## Oleosin (GLYMA_06G078700), Glycine max

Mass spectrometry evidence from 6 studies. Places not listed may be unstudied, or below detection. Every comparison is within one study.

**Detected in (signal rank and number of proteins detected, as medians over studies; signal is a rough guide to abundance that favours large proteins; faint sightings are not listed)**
* alternative protein food — #41 of 4300 (1 study)
* soy milk — #14 of 160 (1 study)
* tofu — #44 of 1300 (1 study)
* tempeh (microbial community with Glycine max) — #73 of 1100 (1 study)
* seed — #120 of 1800 (2 studies, 64 to 170)
* radicle — #260 of 3100 (1 study)
* miso (microbial community with Glycine max) — #230 of 1200 (1 study)